Streptococcus pneumoniae strain 947 proteome: glucose-containing RPMI versus serum [1-185 of 370]

Streptococcus pneumoniae strain 947 was grown either in serum, mimicking the bloodstream, or in chemically defined RPMI with 0.5% glucose. Serum cultures were started at a higher density and incubated for 2 h, whereas RPMI cultures were grown from low density to early exponential phase, so medium and growth history differ together. Whole-cell proteins were quantified by SWATH mass spectrometry.

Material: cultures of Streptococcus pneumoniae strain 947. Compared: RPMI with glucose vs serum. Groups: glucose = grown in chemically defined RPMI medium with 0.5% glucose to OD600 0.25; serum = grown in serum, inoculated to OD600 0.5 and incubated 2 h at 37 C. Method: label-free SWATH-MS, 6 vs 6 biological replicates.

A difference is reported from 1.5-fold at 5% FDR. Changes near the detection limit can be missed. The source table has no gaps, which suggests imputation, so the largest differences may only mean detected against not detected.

Of 1023 proteins tested, 176 were higher and 194 lower in “glucose” than in “serum”.

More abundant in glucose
  WP_012386583.1 – phosphoribosylaminoimidazolesuccinocarboxamide synthase  11x, 6/6 agree, q=7e-08
  adhE – Aldehyde-alcohol dehydrogenase  10x, 6/6 agree, q=3e-08
  WP_000766087.1 – 50S ribosomal protein L15  8.8x, 6/6 agree, q=0.002
  WP_127820906.1 – helicase-exonuclease AddAB subunit AddA  8.6x, 6/6 agree, q=2e-06
  WP_000805601.1 – 5-(carboxyamino)imidazole ribonucleotide mutase  8.5x, 6/6 agree, q=2e-08
  WP_001274000.1 – 30S ribosomal protein S20  7.6x, 6/6 agree, q=0.002
  xpt – Xanthine phosphoribosyltransferase  6.8x, 6/6 agree, q=1e-06
  WP_000845290.1 – formate--tetrahydrofolate ligase  6.2x, 6/6 agree, q=1e-08
  WP_000565531.1 – ABC transporter ATP-binding protein  5.7x, 6/6 agree, q=3e-07
  WP_012386898.1 – bacteriocin-associated integral membrane family protein  5.6x, 6/6 agree, q=0.0001
  WP_000167081.1 – bifunctional phosphoribosylaminoimidazolecarboxamide formyltransferase/IMP cyclohydrolase  5.4x, 6/6 agree, q=2e-07
  WP_001843998.1 – carbonic anhydrase  5.3x, 6/6 agree, q=9e-06
  WP_000099025.1 – 5-(carboxyamino)imidazole ribonucleotide synthase  5x, 6/6 agree, q=2e-06
  WP_000249550.1 – type II/IV secretion system protein  4.8x, 6/6 agree, q=0.004
  ilvC – Ketol-acid reductoisomerase (NADP(+))  4.6x, 6/6 agree, q=2e-06
  WP_000199383.1 – NADP-dependent glyceraldehyde-3-phosphate dehydrogenase  4.6x, 6/6 agree, q=1e-06
  WP_001180421.1 – FtsX-like permease family protein  4.5x, 6/6 agree, q=1e-06
  WP_000268761.1 – 30S ribosomal protein S16  4.2x, 6/6 agree, q=0.0002
  WP_000866065.1 – response regulator transcription factor  4.2x, 6/6 agree, q=6e-07
  WP_000259249.1 – glutaredoxin-like protein NrdH  4.2x, 6/6 agree, q=5e-06
  WP_000068050.1 – F0F1 ATP synthase subunit epsilon  4.2x, 6/6 agree, q=0.005
  WP_001044624.1 – 50S ribosomal protein L13  4x, 6/6 agree, q=0.004
  WP_000361173.1 – phosphoribosylformylglycinamidine synthase  3.9x, 6/6 agree, q=5e-07
  purM – Phosphoribosylformylglycinamidine cyclo-ligase  3.8x, 6/6 agree, q=1e-05
  WP_000359036.1 – F0F1 ATP synthase subunit delta  3.8x, 6/6 agree, q=0.01
  WP_000220633.1 – amidophosphoribosyltransferase  3.8x, 6/6 agree, q=9e-05
  WP_000364990.1 – YneF family protein  3.7x, 5/6 agree, q=0.04
  WP_000022815.1 – phosphopyruvate hydratase  3.7x, 6/6 agree, q=0.0006
  WP_000121618.1 – 4-hydroxy-tetrahydrodipicolinate synthase  3.6x, 6/6 agree, q=4e-06
  WP_000748875.1 – peptide ABC transporter substrate-binding protein  3.4x, 6/6 agree, q=9e-05
  WP_001844277.1 – DUF969 domain-containing protein  3.3x, 6/6 agree, q=9e-06
  WP_001808467.1 – cell division regulator GpsB  3.3x, 6/6 agree, q=0.0003
  WP_000282467.1 – single-stranded DNA-binding protein  3.2x, 6/6 agree, q=0.0007
  psaA – Manganese ABC transporter substrate-binding lipoprotein PsaA  3.2x, 6/6 agree, q=0.0003
  WP_001050311.1 – 23S rRNA (uracil(1939)-C(5))-methyltransferase RlmD  3.2x, 6/6 agree, q=0.009
  WP_050101952.1 – TRZ/ATZ family protein  3.2x, 6/6 agree, q=2e-05
  WP_000542472.1 – aspartate-semialdehyde dehydrogenase  3.2x, 6/6 agree, q=5e-06
  WP_000738623.1 – prepilin-type N-terminal cleavage/methylation domain-containing protein  3.1x, 6/6 agree, q=0.04
  WP_001096743.1 – phosphoglycerate kinase  3.1x, 6/6 agree, q=0.0002
  WP_000610745.1 – adenylosuccinate lyase  3x, 6/6 agree, q=4e-05
  WP_000728637.1 – efflux RND transporter periplasmic adaptor subunit  3x, 6/6 agree, q=9e-07
  WP_001061591.1 – alkylphosphonate utilization protein  2.9x, 6/6 agree, q=0.02
  WP_000031973.1 – cystathionine gamma-synthase  2.8x, 6/6 agree, q=0.0004
  WP_000811482.1 – ABC transporter ATP-binding protein  2.8x, 6/6 agree, q=2e-05
  WP_001085675.1 – 50S ribosomal protein L1  2.8x, 6/6 agree, q=0.0009
  WP_001001621.1 – 30S ribosomal protein S1  2.8x, 6/6 agree, q=4e-06
  WP_000884246.1 – serine--tRNA ligase  2.7x, 6/6 agree, q=1e-06
  WP_000204727.1 – L-lactate dehydrogenase  2.7x, 6/6 agree, q=0.005
  WP_000229856.1 – DNA starvation/stationary phase protection protein  2.7x, 6/6 agree, q=0.005
  WP_001284639.1 – HU family DNA-binding protein  2.7x, 6/6 agree, q=0.0002
  WP_000794778.1 – bifunctional hydroxymethylpyrimidine kinase/phosphomethylpyrimidine kinase  2.6x, 6/6 agree, q=0.0003
  WP_000256028.1 – thiol peroxidase  2.6x, 6/6 agree, q=0.03
  WP_000160197.1 – 50S ribosomal protein L3  2.5x, 6/6 agree, q=0.003
  WP_000046031.1 – nucleotide exchange factor GrpE  2.5x, 6/6 agree, q=0.0001
  WP_000842560.1 – peptide ABC transporter substrate-binding protein  2.5x, 6/6 agree, q=1e-06
  WP_001142507.1 – polysaccharide biosynthesis tyrosine autokinase CpsD  2.4x, 6/6 agree, q=0.0005
  WP_000038616.1 – hypothetical protein  2.4x, 6/6 agree, q=0.007
  WP_000747993.1 – aspartate--ammonia ligase  2.4x, 6/6 agree, q=0.0001
  WP_001102216.1 – proteinase  2.4x, 6/6 agree, q=0.005
  WP_001030031.1 – rhodanese-related sulfurtransferase  2.4x, 6/6 agree, q=0.0002
  WP_000290417.1 – 50S ribosomal protein L32  2.4x, 6/6 agree, q=0.002
  gmk – Guanylate kinase  2.4x, 6/6 agree, q=0.0002
  WP_000742232.1 – peptide ABC transporter substrate-binding protein  2.4x, 6/6 agree, q=4e-06
  WP_000782680.1 – adaptor protein MecA  2.4x, 6/6 agree, q=0.009
  WP_000595758.1 – hypothetical protein  2.4x, 6/6 agree, q=0.002
  WP_000073428.1 – IMP dehydrogenase  2.3x, 6/6 agree, q=0.0001
  WP_001040724.1 – elongation factor Tu  2.3x, 6/6 agree, q=7e-05
  WP_001122712.1 – homoserine O-succinyltransferase  2.3x, 6/6 agree, q=0.01
  WP_000260666.1 – type I glyceraldehyde-3-phosphate dehydrogenase  2.3x, 6/6 agree, q=0.0005
  WP_000638502.1 – 2-C-methyl-D-erythritol 4-phosphate cytidylyltransferase  2.3x, 6/6 agree, q=2e-05
  WP_000245505.1 – 30S ribosomal protein S8  2.3x, 6/6 agree, q=0.0001
  WP_000256934.1 – 16S rRNA (cytosine(967)-C(5))-methyltransferase RsmB  2.3x, 6/6 agree, q=0.01
  ply – Pneumolysin  2.3x, 6/6 agree, q=2e-05
  WP_000699369.1 – pyroglutamyl-peptidase I  2.2x, 6/6 agree, q=4e-05
  WP_000137358.1 – dihydroxy-acid dehydratase  2.2x, 6/6 agree, q=0.0001
  WP_127820890.1 – 2-amino-4-hydroxy-6-hydroxymethyldihydropteridine diphosphokinase  2.2x, 6/6 agree, q=0.002
  WP_001085463.1 – recombinase RecA  2.2x, 6/6 agree, q=0.001
  guaA – GMP synthase [glutamine-hydrolyzing]  2.2x, 6/6 agree, q=5e-06
  dapH – 2,3,4,5-tetrahydropyridine-2,6-dicarboxylate N-acetyltransferase  2.2x, 6/6 agree, q=5e-06
  WP_000772184.1 – phosphoribosylamine--glycine ligase  2.2x, 6/6 agree, q=0.0006
  WP_000362438.1 – chorismate mutase  2.2x, 6/6 agree, q=0.004
  WP_000362880.1 – sensor histidine kinase  2.2x, 6/6 agree, q=0.0001
  WP_000891772.1 – amino acid ABC transporter ATP-binding protein  2.2x, 6/6 agree, q=0.0009
  WP_000759902.1 – ABC transporter permease  2.1x, 6/6 agree, q=9e-05
  WP_000002996.1 – UMP kinase  2.1x, 5/6 agree, q=0.005
  SPP_0289 – UPF0210 protein SPP_0289  2.1x, 6/6 agree, q=0.003
  WP_000575519.1 – serine hydroxymethyltransferase  2.1x, 6/6 agree, q=0.0001
  WP_000109141.1 – 50S ribosomal protein L21  2.1x, 6/6 agree, q=0.008
  nox – NADH oxidase  2.1x, 6/6 agree, q=0.009
  WP_001234902.1 – rRNA pseudouridine synthase  2.1x, 6/6 agree, q=0.02
  WP_000159176.1 – transcription repressor NadR  2.1x, 6/6 agree, q=0.04
  WP_000159554.1 – ABC transporter ATP-binding protein  2.1x, 6/6 agree, q=0.0002

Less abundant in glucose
  WP_000932661.1 – hypothetical protein  37x, 6/6 agree, q=0.0003
  WP_000109957.1 – CsbD family protein  15x, 6/6 agree, q=2e-05
  WP_000156967.1 – PTS system mannose/fructose/N-acetylgalactosamine-transporter subunit IIB  10x, 6/6 agree, q=3e-06
  WP_001269474.1 – metal ABC transporter ATP-binding protein  9.7x, 6/6 agree, q=3e-07
  WP_000744835.1 – PLP-dependent aminotransferase family protein  7.8x, 6/6 agree, q=6e-07
  WP_000013420.1 – carbamate kinase  7.2x, 6/6 agree, q=1e-06
  WP_000395924.1 – type 1 glycerol-3-phosphate oxidase  7.1x, 6/6 agree, q=3e-07
  WP_000076479.1 – CoA-binding protein  6.6x, 6/6 agree, q=5e-06
  WP_000094623.1 – arginine deiminase  6.5x, 6/6 agree, q=6e-07
  WP_000672121.1 – carbohydrate ABC transporter substrate-binding protein  6.4x, 6/6 agree, q=2e-06
  WP_127820907.1 – glycogen synthase GlgA  6.2x, 6/6 agree, q=1e-05
  WP_000974746.1 – superoxide dismutase  6x, 6/6 agree, q=3e-06
  WP_000185363.1 – ornithine carbamoyltransferase  5.7x, 6/6 agree, q=2e-06
  WP_000120709.1 – L-lactate oxidase  5.4x, 6/6 agree, q=4e-07
  SP_0092 – Carbohydrate ABC transporter substrate-binding protein  5.4x, 6/6 agree, q=3e-07
  WP_000671373.1 – fibronectin-binding SSURE repeat adhesin PavB  5.1x, 6/6 agree, q=0.0002
  glgC – Glucose-1-phosphate adenylyltransferase  5x, 6/6 agree, q=3e-06
  WP_127820913.1 – YSIRK-type signal peptide-containing protein  5x, 6/6 agree, q=4e-06
  WP_000679924.1 – YSIRK-type signal peptide-containing protein  4.9x, 6/6 agree, q=2e-07
  WP_000241719.1 – Gfo/Idh/MocA family oxidoreductase  4.7x, 6/6 agree, q=0.0005
  WP_127820916.1 – extracellular solute-binding protein  4.5x, 6/6 agree, q=1e-05
  WP_000185367.1 – hypothetical protein  4.4x, 6/6 agree, q=0.002
  WP_000078473.1 – N-acetylmannosamine-6-phosphate 2-epimerase  4.4x, 6/6 agree, q=5e-06
  WP_001048153.1 – signal peptidase I  4.3x, 6/6 agree, q=0.0002
  WP_001024075.1 – response regulator transcription factor  4.3x, 6/6 agree, q=0.008
  WP_000222983.1 – ROK family protein  4.3x, 6/6 agree, q=6e-06
  WP_000120569.1 – PTS beta-glucoside transporter subunit EIIBCA  4.3x, 6/6 agree, q=9e-05
  WP_000858246.1 – siderophore ABC transporter substrate-binding protein  4.2x, 6/6 agree, q=4e-05
  WP_000076776.1 – glycerol kinase  4.2x, 6/6 agree, q=3e-06
  WP_000537365.1 – sodium:solute symporter  4.2x, 6/6 agree, q=3e-07
  WP_000691263.1 – ROK family protein  4.1x, 6/6 agree, q=0.02
  WP_001232816.1 – LPXTG-anchored pullulanase SpuA  4x, 6/6 agree, q=4e-06
  WP_000571283.1 – ABC transporter ATP-binding protein  4x, 6/6 agree, q=6e-07
  WP_000795130.1 – acetylxylan esterase  3.9x, 6/6 agree, q=4e-06
  WP_000705069.1 – recombination regulator RecX  3.9x, 6/6 agree, q=0.001
  WP_000221713.1 – bifunctional hydroxymethylpyrimidine kinase/phosphomethylpyrimidine kinase  3.8x, 6/6 agree, q=5e-06
  WP_001209588.1 – glutathione-disulfide reductase  3.7x, 6/6 agree, q=1e-05
  WP_000864619.1 – glucosamine-6-phosphate deaminase  3.7x, 6/6 agree, q=2e-05
  WP_000687070.1 – glucose-1-phosphate adenylyltransferase subunit GlgD  3.6x, 6/6 agree, q=1e-06
  WP_001269466.1 – aldo/keto reductase family oxidoreductase  3.6x, 6/6 agree, q=0.008
  WP_000599107.1 – ribosome-associated translation inhibitor RaiA  3.6x, 6/6 agree, q=2e-06
  WP_000701427.1 – PTS fructose transporter subunit IIC  3.5x, 6/6 agree, q=3e-05
  WP_000590733.1 – ABC-F family ATP-binding cassette domain-containing protein  3.5x, 6/6 agree, q=0.0009
  WP_000686966.1 – Sapep family Mn(2+)-dependent dipeptidase  3.4x, 6/6 agree, q=3e-05
  WP_001156802.1 – alpha-glucosidase  3.4x, 6/6 agree, q=6e-06
  WP_000570244.1 – DUF4649 family protein  3.3x, 6/6 agree, q=0.006
  WP_000263078.1 – glycoside hydrolase family 125 protein  3.3x, 6/6 agree, q=0.0005
  WP_000943510.1 – glycoside hydrolase family 1 protein  3.3x, 6/6 agree, q=0.0002
  WP_001029580.1 – thioredoxin  3.2x, 6/6 agree, q=2e-05
  WP_000844520.1 – bifunctional biotin--[acetyl-CoA-carboxylase] synthetase/biotin operon repressor  3.2x, 6/6 agree, q=0.0006
  WP_000649422.1 – galactose mutarotase  3.2x, 6/6 agree, q=0.0003
  WP_001152992.1 – DNA gyrase subunit A  3.2x, 6/6 agree, q=0.01
  WP_000370271.1 – 1,4-alpha-glucan branching protein GlgB  3.2x, 6/6 agree, q=3e-06
  WP_000670173.1 – nitroreductase family protein  3.2x, 6/6 agree, q=1e-05
  WP_000815629.1 – magnesium transporter CorA family protein  3.2x, 6/6 agree, q=0.0002
  WP_001813611.1 – ABC transporter ATP-binding protein  3.2x, 6/6 agree, q=3e-06
  WP_078142395.1 – PTS sugar transporter subunit IIA  3.1x, 6/6 agree, q=0.0004
  WP_000731918.1 – peptidylprolyl isomerase  3.1x, 6/6 agree, q=0.002
  WP_000640782.1 – 1-phosphofructokinase  3.1x, 6/6 agree, q=3e-06
  WP_000767195.1 – DUF1827 family protein  3.1x, 6/6 agree, q=0.0003
  WP_000191784.1 – V-type ATP synthase subunit A  3.1x, 6/6 agree, q=1e-06
  WP_000033099.1 – phosphopentomutase  3.1x, 6/6 agree, q=2e-05
  WP_000451584.1 – phosphate acetyltransferase  3.1x, 6/6 agree, q=2e-05
  WP_000118079.1 – hypothetical protein  3.1x, 6/6 agree, q=0.0007
  WP_001229139.1 – tagatose-bisphosphate aldolase  3x, 6/6 agree, q=5e-05
  WP_000205157.1 – peptide cleavage/export ABC transporter BlpA  2.9x, 6/6 agree, q=3e-05
  WP_001032485.1 – YSIRK-type signal peptide-containing protein  2.9x, 6/6 agree, q=2e-06
  WP_000590563.1 – PTS sugar transporter subunit IIB  2.9x, 6/6 agree, q=5e-06
  WP_000502558.1 – glycoside hydrolase family 32 protein  2.9x, 6/6 agree, q=0.0007
  WP_000752700.1 – dihydrolipoamide acetyltransferase  2.8x, 6/6 agree, q=5e-06
  WP_000182971.1 – ABC transporter permease/substrate-binding protein  2.8x, 6/6 agree, q=5e-06
  WP_000604272.1 – tagatose-6-phosphate kinase  2.8x, 6/6 agree, q=4e-06
  WP_000920643.1 – DeoR/GlpR transcriptional regulator  2.8x, 6/6 agree, q=0.0002
  WP_001002570.1 – ABC transporter ATP-binding protein  2.8x, 6/6 agree, q=6e-05
  WP_001135651.1 – N-acetylmannosamine-6-phosphate 2-epimerase  2.8x, 6/6 agree, q=3e-06
  WP_000432779.1 – alpha-mannosidase  2.8x, 6/6 agree, q=0.0008
  WP_000185298.1 – PTS mannose/fructose/sorbose transporter family subunit IID  2.7x, 5/6 agree, q=0.02
  WP_000039649.1 – NAD(P)H-dependent oxidoreductase  2.7x, 6/6 agree, q=8e-05
  WP_000510591.1 – Asp23/Gls24 family envelope stress response protein  2.7x, 5/6 agree, q=0.008
  WP_000649468.1 – alcohol dehydrogenase  2.7x, 6/6 agree, q=2e-05
  WP_000795204.1 – YSIRK-type signal peptide-containing protein  2.6x, 6/6 agree, q=6e-05
  WP_000359341.1 – PTS lactose transporter subunit IIBC  2.6x, 6/6 agree, q=0.0002
  WP_000229959.1 – sn-glycerol-3-phosphate ABC transporter ATP-binding protein UgpC  2.6x, 6/6 agree, q=9e-06
  WP_001217828.1 – glycerol dehydrogenase  2.6x, 6/6 agree, q=0.002
  WP_000283081.1 – type I pullulanase  2.6x, 6/6 agree, q=0.005
  WP_000732436.1 – bacteriocin-associated integral membrane family protein  2.6x, 6/6 agree, q=0.01
  WP_000278879.1 – response regulator transcription factor  2.6x, 6/6 agree, q=8e-05
  WP_012386728.1 – DNA polymerase III subunit alpha  2.6x, 6/6 agree, q=0.001
  WP_001140359.1 – DUF4299 family protein  2.5x, 6/6 agree, q=0.0005
  WP_010976459.1 – hydroxyethylthiazole kinase  2.5x, 6/6 agree, q=0.02
  WP_000638789.1 – copper homeostasis protein CutC  2.5x, 6/6 agree, q=0.002
  WP_000697960.1 – response regulator transcription factor  2.5x, 6/6 agree, q=0.006
  WP_000338733.1 – PTS galactitol transporter subunit IIC  2.5x, 5/6 agree, q=0.04

Nearly every step of de novo purine synthesis (PurF, PurL, PurM, PurK, PurE, PurC, PurH) is higher in glucose RPMI, along with several ribosomal proteins and aldehyde-alcohol dehydrogenase. Serum-grown cells have more arginine deiminase pathway enzymes, glycerol kinase and glycerol-3-phosphate oxidase, glycogen synthesis enzymes, superoxide dismutase and sugar-binding transporters. Some of the difference may stem from growth phase rather than medium composition.